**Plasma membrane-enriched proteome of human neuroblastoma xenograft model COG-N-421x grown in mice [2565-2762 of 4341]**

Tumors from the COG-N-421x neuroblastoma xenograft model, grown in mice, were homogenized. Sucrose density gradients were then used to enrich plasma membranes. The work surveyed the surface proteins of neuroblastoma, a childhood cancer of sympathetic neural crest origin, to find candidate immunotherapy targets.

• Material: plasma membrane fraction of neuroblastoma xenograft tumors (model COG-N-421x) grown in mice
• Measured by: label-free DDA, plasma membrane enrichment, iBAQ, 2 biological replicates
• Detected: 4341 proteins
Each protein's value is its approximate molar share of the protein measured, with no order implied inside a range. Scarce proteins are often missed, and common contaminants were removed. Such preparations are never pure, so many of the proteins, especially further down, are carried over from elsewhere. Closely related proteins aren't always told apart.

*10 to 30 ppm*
• AAGAB
• ACSL4
• ACTR10
• ADAM22
• ADCY6
• AGAP3
• ALG6
• ARHGEF2
• ARIH1
• BICD1
• BUD31
• C1QL1
• CAB39
• CACNB1
• CD36
• CDK5RAP3
• CEP170
• CHORDC1
• CLCN4
• CMTR1
• CNOT1
• COPS4
• CPSF6
• CRNKL1
• CSDE1
• CSNK1A1
• CTTN
• CUL4B
• DARS2
• DCHS1
• DCTN5
• DDR2
• DMTN
• DNAJC3
• DTNA
• EHD2
• EIF2B4
• EIF2B5
• ELAPOR1
• ELAVL3
• ENTPD6
• EPS15
• ETHE1
• EXOSC3
• FAM234B
• FERMT2
• FKBP11
• FLNB
• FSD1
• GAMT
• GCLM
• GMPR2
• GOLM2
• GRM8
• GTF3C3
• HGSNAT
• HIBCH
• HLA-C
• HMGCS1
• INF2
• ISOC1
• ITGA5
• JPT2
• KDELR2
• LRP8
• LRRC47
• LRRC7
• LSAMP
• LYAR
• MACROD1
• MFSD10
• MGAT5
• MRPL16
• MRPL20
• MRPL45
• MRPL50
• MRPS31
• NAT14
• NCAPD2
• NIBAN2
• NRAS
• NT5C3A
• P2RX4
• PACSIN3
• PALM2AKAP2
• PARP16
• PARVB
• PCM1
• PIP4K2B
• PLXNA2
• PM20D2
• POLD1
• POLR2G
• PPP1R14B
• PPP1R7
• PRKACB
• PRPF31
• PTPN23
• PURA
• PYGM
• RANBP6
• RBM12
• RCN3
• RFT1
• RMDN1
• RNASEH2A
• RNPEP
• ROCK2
• SETDB1
• SF3B2
• SH3BGRL
• SLC25A15
• SLC25A19
• SLC35E2B/SLC35E2A
• SLC35F1
• SMAD2
• SMARCB1
• SMN1
• SMPD4
• SORL1
• SPOCK1
• STRN4
• STXBP5
• SYMPK
• TIMM22
• TMEM120A
• TMEM147
• TOP2B
• TOR1A
• TRPM4
• TSPAN5
• TTI2
• TUBA3D/TUBA3C/TUBA3E
• TUSC3
• UBE2E2
• UNC119B
• USP9X
• VEZT
• VPS25
• VTN

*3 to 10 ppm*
• ABHD17A
• ABRAXAS2
• ACADVL
• ATP13A3
• BCKDHA
• BGN
• BRAT1
• CCDC22
• COASY
• COG4
• COG8
• COL6A1
• CPSF3
• CPSF7
• DIMT1
• EPB41L2
• FARP2
• FRMD5
• GSTK1
• GTF2B
• GTF2F1
• LIG3
• LRRC15
• MIA2
• MINPP1
• MRPL13
• MRPL22
• NCSTN
• NIPSNAP2
• NIT2
• NUDCD1
• ORAI2
• P4HA1
• PALS1
• PCNP
• PHF6
• PLPBP
• POLD2
• PON3
• PSMG1
• PUS7
• RDX
• RECQL
• RPF2
• RTN4RL2
• SCFD2
• SH2D3C
• SLC16A3
• SLC27A2
• SLC29A4
• SLC6A15
• SNRNP70
• SPAG9
• TRAPPC5
• TRIM13
• USP24
• VPS16
• WRNIP1